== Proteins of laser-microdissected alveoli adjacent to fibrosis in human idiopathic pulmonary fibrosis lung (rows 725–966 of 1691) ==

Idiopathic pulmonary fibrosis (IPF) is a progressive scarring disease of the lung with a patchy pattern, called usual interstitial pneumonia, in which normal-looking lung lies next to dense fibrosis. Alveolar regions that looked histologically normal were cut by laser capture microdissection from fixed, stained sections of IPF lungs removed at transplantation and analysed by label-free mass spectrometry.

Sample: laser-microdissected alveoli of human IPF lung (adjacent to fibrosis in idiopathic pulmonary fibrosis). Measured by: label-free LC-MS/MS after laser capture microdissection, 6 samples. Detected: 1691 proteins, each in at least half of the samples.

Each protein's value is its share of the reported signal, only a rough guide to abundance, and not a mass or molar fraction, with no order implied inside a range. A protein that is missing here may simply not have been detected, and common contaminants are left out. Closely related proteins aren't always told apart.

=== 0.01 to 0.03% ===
  Alanine--tRNA ligase, cytoplasmic (AARS1) [P49588]
  Short/branched chain specific acyl-CoA dehydrogenase, mitochondrial (ACADSB) [P45954]
  Arf-GAP with coiled-coil, ANK repeat and PH domain-containing protein 1 (ACAP1) [Q15027]
  Cytoplasmic aconitate hydratase (ACO1) [P21399]
  Acyl-coenzyme A thioesterase 9, mitochondrial (ACOT9) [Q9Y305]
  Low molecular weight phosphotyrosine protein phosphatase (ACP1) [P24666]
  Alpha-centractin (ACTR1A) [P61163]
  Double-stranded RNA-specific adenosine deaminase (ADAR) [P55265]
  Alpha-adducin (ADD1) [P35611]
  Alcohol dehydrogenase class-3 (ADH5) [P11766]
  Advanced glycosylation end product-specific receptor (AGER) [Q15109]
  Apoptosis-inducing factor 1, mitochondrial (AIFM1) [O95831]
  Aflatoxin B1 aldehyde reductase member 2 (AKR7A2) [O43488]
  Delta-aminolevulinic acid dehydratase (ALAD) [P13716]
  Methylmalonate-semialdehyde/malonate-semialdehyde dehydrogenase [acylating], mitochondrial (ALDH6A1) [Q02252]
  Alpha-aminoadipic semialdehyde dehydrogenase (ALDH7A1) [P49419]
  AP-1 complex subunit beta-1 (AP1B1) [Q10567]
  DNA repair nuclease/redox regulator APEX1 (APEX1) [P27695]
  Arginase-1 (ARG1) [P05089]
  ADP-ribosylation factor-like protein 8B (ARL8B) [Q9NVJ2]
  Actin-related protein 2/3 complex subunit 5-like protein (ARPC5L) [Q9BPX5]
  Beta-arrestin-1 (ARRB1) [P49407]
  Argininosuccinate synthase (ASS1) [P00966]
  Bifunctional purine biosynthesis protein ATIC (ATIC) [P31939]
  Sodium/potassium-transporting ATPase subunit beta-1 (ATP1B1) [P05026]
  ATP synthase F(0) complex subunit e, mitochondrial (ATP5ME) [P56385]
  ATP synthase F(0) complex subunit f, mitochondrial (ATP5MF) [P56134]
  ATP synthase peripheral stalk subunit d, mitochondrial (ATP5PD) [O75947]
  Zinc-alpha-2-glycoprotein (AZGP1) [P25311]
  Azurocidin (AZU1) [P20160]
  Basal cell adhesion molecule (BCAM) [P50895]
  B-cell receptor-associated protein 31 (BCAP31) [P51572]
  Dehydrogenase/reductase SDR family member 6 (BDH2) [Q9BUT1]
  Biliverdin reductase A (BLVRA) [P53004]
  Bactericidal permeability-increasing protein (BPI) [P17213]
  eIF5-mimic protein 2 (BZW1) [Q7L1Q6]
  Calumenin (CALU) [O43852]
  Hsp90 co-chaperone Cdc37 (CDC37) [Q16543]
  Chloride intracellular channel protein 3 (CLIC3) [O95833]
  Clathrin light chain B (CLTB) [P09497]
  Collagen alpha-1(XII) chain (COL12A1) [Q99715]
  Collagen alpha-1(XIV) chain (COL14A1) [Q05707]
  Procollagen galactosyltransferase 1 (COLGALT1) [Q8NBJ5]
  Coatomer subunit beta (COPB1) [P53618]
  Coatomer subunit gamma-1 (COPG1) [Q9Y678]
  Cytochrome c oxidase subunit 4 isoform 1, mitochondrial (COX4I1) [P13073]
  Ceruloplasmin (CP) [P00450]
  Serine/threonine-protein phosphatase CPPED1 (CPPED1) [Q9BRF8]
  Adapter molecule crk (CRK) [P46108]
  Catenin alpha-1 (CTNNA1) [P35221]
  Catenin delta-1 (CTNND1) [O60716]
  Cytoplasmic FMR1-interacting protein 1 (CYFIP1) [Q7L576]
  CYFIP-related Rac1 interactor B (CYRIB) [Q9NUQ9]
  Drebrin-like protein (DBNL) [Q9UJU6]
  Dynactin subunit 1 (DCTN1) [Q14203]
  ATP-dependent RNA helicase DDX1 (DDX1) [Q92499]
  ATP-dependent RNA helicase DDX3X (DDX3X/DDX3Y) [O00571]
  ATP-dependent RNA helicase DHX15 (DHX15) [O43143]
  Dipeptidyl peptidase 2 (DPP7) [Q9UHL4]
  Cytoplasmic dynein 1 intermediate chain 2 (DYNC1I2) [Q13409]
  Enoyl-CoA hydratase, mitochondrial (ECHS1) [P30084]
  Enoyl-CoA delta isomerase 1, mitochondrial (ECI1) [P42126]
  Early endosome antigen 1 (EEA1) [Q15075]
  EGF-containing fibulin-like extracellular matrix protein 1 (EFEMP1) [Q12805]
  116 kDa U5 small nuclear ribonucleoprotein component (EFTUD2) [Q15029]
  Eukaryotic translation initiation factor 3 subunit B (EIF3B) [P55884]
  Eukaryotic translation initiation factor 3 subunit C (EIF3C/EIF3CL) [Q99613]
  Eukaryotic translation initiation factor 3 subunit E (EIF3E) [P60228]
  Eukaryotic translation initiation factor 3 subunit F (EIF3F) [O00303]
  Eukaryotic translation initiation factor 3 subunit G (EIF3G) [O75821]
  Eukaryotic initiation factor 4A-II (EIF4A2) [Q14240]
  Eukaryotic translation initiation factor 4H (EIF4H) [Q15056]
  Elastin (ELN) [P15502]
  Echinoderm microtubule-associated protein-like 4 (EML4) [Q9HC35]
  Ectonucleoside triphosphate diphosphohydrolase 1 (ENTPD1) [P49961]
  Band 4.1-like protein 2 (EPB41L2) [O43491]
  Bifunctional glutamate/proline--tRNA ligase (EPRS1) [P07814]
  Endoplasmic reticulum-Golgi intermediate compartment protein 1 (ERGIC1) [Q969X5]
  S-formylglutathione hydrolase (ESD) [P10768]
  Electron transfer flavoprotein subunit alpha, mitochondrial (ETFA) [P13804]
  Persulfide dioxygenase ETHE1, mitochondrial (ETHE1) [O95571]
  Ena/VASP-like protein (EVL) [Q9UI08]
  Farnesyl pyrophosphate synthase (FDPS) [P14324]
  Fumarate hydratase, mitochondrial (FH) [P07954]
  Protein flightless-1 homolog (FLII) [Q13045]
  Flotillin-1 (FLOT1) [O75955]
  Flotillin-2 (FLOT2) [Q14254]
  Rab GDP dissociation inhibitor alpha (GDI1) [P31150]
  ATPase GET3 (GET3) [O43681]
  GTPase IMAP family member 4 (GIMAP4) [Q9NUV9]
  Lactoylglutathione lyase (GLO1) [Q04760]
  Guanine nucleotide-binding protein subunit alpha-11 (GNA11) [P29992]
  Guanine nucleotide-binding protein G(s) subunit alpha isoforms XLas (GNAS) [Q5JWF2]
  Aspartate aminotransferase, cytoplasmic (GOT1) [P17174]
  Glycerol-3-phosphate dehydrogenase [NAD(+)], cytoplasmic (GPD1) [P21695]
  Glutathione peroxidase 3 (GPX3) [P22352]
  Growth factor receptor-bound protein 2 (GRB2) [P62993]
  Glyoxylate reductase/hydroxypyruvate reductase (GRHPR) [Q9UBQ7]
  Glutathione S-transferase kappa 1 (GSTK1) [Q9Y2Q3]
  Beta-glucuronidase (GUSB) [P08236]
  Histone H1.10 (H1-10) [Q92522]
  Heme-binding protein 1 (HEBP1) [Q9NRV9]
  Beta-hexosaminidase subunit alpha (HEXA) [P06865]
  Beta-hexosaminidase subunit beta (HEXB) [P07686]
  Hexokinase-3 (HK3) [P52790]
  HLA class II histocompatibility antigen, DP alpha 1 chain (HLA-DPA1) [P20036]
  Heterogeneous nuclear ribonucleoprotein A/B (HNRNPAB) [Q99729]
  Heterogeneous nuclear ribonucleoprotein D-like (HNRNPDL) [O14979]
  Heterogeneous nuclear ribonucleoprotein H (HNRNPH1) [P31943]
  Heterogeneous nuclear ribonucleoprotein U-like protein 1 (HNRNPUL1) [Q9BUJ2]
  Hydroxysteroid dehydrogenase-like protein 2 (HSDL2) [Q6YN16]
  Isoleucine--tRNA ligase, cytoplasmic (IARS1) [P41252]
  Isocitrate dehydrogenase [NAD] subunit alpha, mitochondrial (IDH3A) [P50213]
  Immunoglobulin lambda variable 1-47 (IGLV1-47/IGLV1-44) [P01700]
  Integrin alpha-M (ITGAM) [P11215]
  Integrin beta-5 (ITGB5) [P18084]
  Inter-alpha-trypsin inhibitor heavy chain H1 (ITIH1) [P19827]
  Lysine--tRNA ligase (KARS1) [Q15046]
  KH domain-containing, RNA-binding, signal transduction-associated protein 1 (KHDRBS1) [Q07666]
  Kininogen-1 (KNG1) [P01042]
  Kinectin (KTN1) [Q86UP2]
  Laminin subunit alpha-5 (LAMA5) [O15230]
  LIM domain only protein 7 (LMO7) [Q8WWI1]
  U6 snRNA-associated Sm-like protein LSm3 (LSM3) [P62310]
  Microtubule-actin cross-linking factor 1, isoforms 1/2/3/4/5 (MACF1) [Q9UPN3]
  Amine oxidase [flavin-containing] B (MAOB) [P27338]
  Microtubule-associated protein RP/EB family member 1 (MAPRE1) [Q15691]
  S-adenosylmethionine synthase isoform type-2 (MAT2A) [P31153]
  Methionine adenosyltransferase 2 subunit beta (MAT2B) [Q9NZL9]
  Macrophage mannose receptor 1 (MRC1) [P22897]
  C-type mannose receptor 2 (MRC2) [Q9UBG0]
  Mitochondrial carrier homolog 2 (MTCH2) [Q9Y6C9]
  Myosin-11 (MYH11) [P35749]
  Unconventional myosin-Ib (MYO1B) [O43795]
  Marginal zone B- and B1-cell-specific protein (MZB1) [Q8WU39]
  Nascent polypeptide-associated complex subunit alpha, muscle-specific form (NACA) [E9PAV3]
  Nicotinamide phosphoribosyltransferase (NAMPT) [P43490]
  Alpha-soluble NSF attachment protein (NAPA) [P54920]
  Asparagine--tRNA ligase, cytoplasmic (NARS1) [O43776]
  Nck-associated protein 1 (NCKAP1) [Q9Y2A7]
  NADH dehydrogenase [ubiquinone] 1 alpha subcomplex subunit 13 (NDUFA13) [Q9P0J0]
  NADH dehydrogenase [ubiquinone] iron-sulfur protein 3, mitochondrial (NDUFS3) [O75489]
  Protein NipSnap homolog 3A (NIPSNAP3A) [Q9UFN0]
  Nucleoside diphosphate kinase B (NME2/NME2P1) [P22392]
  NAD(P) transhydrogenase, mitochondrial (NNT) [Q13423]
  Puromycin-sensitive aminopeptidase (NPEPPS) [P55786]
  Vesicle-fusing ATPase (NSF) [P46459]
  Cleavage and polyadenylation specificity factor subunit 5 (NUDT21) [O43809]
  Nuclear transport factor 2 (NUTF2) [P61970]
  Polyadenylate-binding protein 1 (PABPC1/PABPC3) [P11940]
  Platelet-activating factor acetylhydrolase IB subunit alpha2 (PAFAH1B2) [P68402]
  Bifunctional 3'-phosphoadenosine 5'-phosphosulfate synthase 2 (PAPSS2) [O95340]
  Phosphoenolpyruvate carboxykinase [GTP], mitochondrial (PCK2) [Q16822]
  Platelet-derived growth factor receptor beta (PDGFRB) [P09619]
  Pyridoxal kinase (PDXK) [O00764]
  6-phosphogluconolactonase (PGLS) [O95336]
  Phosphopentomutase (PGM2) [Q96G03]
  Membrane-associated progesterone receptor component 2 (PGRMC2) [O15173]
  Phosphatidylinositol-binding clathrin assembly protein (PICALM) [Q13492]
  Serine/threonine-protein phosphatase 2A catalytic subunit alpha isoform (PPP2CA/PPP2CB) [P67775]
  cAMP-dependent protein kinase type I-alpha regulatory subunit (PRKAR1A) [P10644]
  Protein arginine N-methyltransferase 1 (PRMT1) [Q99873]
  Pre-mRNA-processing-splicing factor 8 (PRPF8) [Q6P2Q9]
  Proteasome subunit alpha type-2 (PSMA2) [P25787]
  Proteasome subunit beta type-6 (PSMB6) [P28072]
  Proteasome subunit beta type-9 (PSMB9) [P28065]
  26S proteasome regulatory subunit 7 (PSMC2) [P35998]
  26S proteasome regulatory subunit 6A (PSMC3) [P17980]
  26S proteasome regulatory subunit 6B (PSMC4) [P43686]
  26S proteasome regulatory subunit 8 (PSMC5) [P62195]
  26S proteasome non-ATPase regulatory subunit 1 (PSMD1) [Q99460]
  26S proteasome non-ATPase regulatory subunit 14 (PSMD14) [O00487]
  26S proteasome non-ATPase regulatory subunit 6 (PSMD6) [Q15008]
  Transcriptional activator protein Pur-alpha (PURA) [Q00577]
  Apoptosis-associated speck-like protein containing a CARD (PYCARD) [Q9ULZ3]
  Glutamine--tRNA ligase (QARS1) [P47897]
  Rab3 GTPase-activating protein non-catalytic subunit (RAB3GAP2) [Q9H2M9]
  Ras-related protein Rab-6A (RAB6A/RAB6B) [P20340]
  UV excision repair protein RAD23 homolog B (RAD23B) [P54727]
  Ras-related protein Ral-A (RALA) [P11233]
  Arginine--tRNA ligase, cytoplasmic (RARS1) [P54136]
  Histone-binding protein RBBP4 (RBBP4) [Q09028]
  Retinoblastoma-like protein 1 (RBL1) [P28749]
  Reticulocalbin-1 (RCN1) [Q15293]
  Aminopeptidase B (RNPEP) [Q9H4A4]
  RNA-binding protein RO60 (RO60) [P10155]
  Large ribosomal subunit protein eL29 (RPL29) [P47914]
  Large ribosomal subunit protein eL36 (RPL36) [Q9Y3U8]
  Small ribosomal subunit protein eS17 (RPS17) [P08708]
  Ras suppressor protein 1 (RSU1) [Q15404]
  RNA-splicing ligase RtcB homolog (RTCB) [Q9Y3I0]
  RuvB-like 1 (RUVBL1) [Q9Y265]
  RuvB-like 2 (RUVBL2) [Q9Y230]
  Protein S100-A13 (S100A13) [Q99584]
  Specifically androgen-regulated gene protein (SARG) [Q9BW04]
  SAP domain-containing ribonucleoprotein (SARNP) [P82979]
  Ribosome maturation protein SBDS (SBDS) [Q9Y3A5]
  Succinate dehydrogenase [ubiquinone] flavoprotein subunit, mitochondrial (SDHA) [P31040]
  Protein transport protein Sec23A (SEC23A) [Q15436]
  Protein transport protein Sec31A (SEC31A) [O94979]
  Serpin B9 (SERPINB9) [P50453]
  Antithrombin-III (SERPINC1) [P01008]
  Splicing factor 3A subunit 3 (SF3A3) [Q12874]
  Splicing factor 3B subunit 1 (SF3B1) [O75533]
  Splicing factor 3B subunit 2 (SF3B2) [Q13435]
  Tricarboxylate transport protein, mitochondrial (SLC25A1) [P53007]
  Sodium-dependent phosphate transport protein 2B (SLC34A2) [O95436]
  Choline transporter-like protein 2 (SLC44A2) [Q8IWA5]
  U1 small nuclear ribonucleoprotein A (SNRPA) [P09012]
  Sorting nexin-2 (SNX2) [O60749]
  Extracellular superoxide dismutase [Cu-Zn] (SOD3) [P08294]
  Serine/arginine-rich splicing factor 10 (SRSF10) [O75494]
  Serine/arginine-rich splicing factor 6 (SRSF6) [Q13247]
  Translocon-associated protein subunit alpha (SSR1) [P43307]
  Dolichyl-diphosphooligosaccharide--protein glycosyltransferase subunit STT3B (STT3B) [Q8TCJ2]
  Syntaxin-12 (STX12) [Q86Y82]
  Inactive C-alpha-formylglycine-generating enzyme 2 (SUMF2) [Q8NBJ7]
  Tapasin (TAPBP) [O15533]
  Tubulin-specific chaperone A (TBCA) [O75347]
  Transferrin receptor protein 1 (TFRC) [P02786]
  Transmembrane protein 205 (TMEM205) [Q6UW68]
  Transmembrane protein 33 (TMEM33) [P57088]
  Tropomodulin-3 (TMOD3) [Q9NYL9]
  Lamina-associated polypeptide 2, isoform alpha (TMPO) [P42166]
  Transportin-1 (TNPO1) [Q92973]
  Tenascin-X (TNXB) [P22105]
  Transformer-2 protein homolog beta (TRA2B) [P62995]
  Transcription intermediary factor 1-beta (TRIM28) [Q13263]
  Tubulin beta-6 chain (TUBB6) [Q9BUF5]
  Twinfilin-2 (TWF2) [Q6IBS0]
  Thioredoxin domain-containing protein 17 (TXNDC17) [Q9BRA2]
  Ubiquitin-conjugating enzyme E2 variant 1 (UBE2V1) [Q13404]
  UTP--glucose-1-phosphate uridylyltransferase (UGP2) [Q16851]
  Cytochrome b-c1 complex subunit Rieske, mitochondrial (UQCRFS1/UQCRFS1P1) [P47985]
  General vesicular transport factor p115 (USO1) [O60763]
  Vesicle-associated membrane protein 3 (VAMP3) [Q15836]
  Vesicle-associated membrane protein-associated protein A (VAPA) [Q9P0L0]
  Valine--tRNA ligase (VARS1) [P26640]
  Vacuolar protein sorting-associated protein 26A (VPS26A) [O75436]
  Actin nucleation-promoting factor WAS (WAS) [P42768]
  Actin-binding protein WASF2 (WASF2) [Q9Y6W5]
  Wolframin (WFS1) [O76024]